Title: Toxoplasma gondii TGGT1_293340 putative ran binding family protein 1 [A0A125YKE1]

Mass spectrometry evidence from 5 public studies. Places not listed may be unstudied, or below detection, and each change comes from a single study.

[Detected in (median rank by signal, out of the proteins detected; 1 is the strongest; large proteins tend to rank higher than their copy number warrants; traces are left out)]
* cultured cells; rank 360 of 2600 (1 study)
* tachyzoites; rank 520 of 4400 (3 studies, 400 to 530)

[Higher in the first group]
* Toxoplasma gondii infection vs uninfected [cultured human cells]: quantified only in infected (n=6)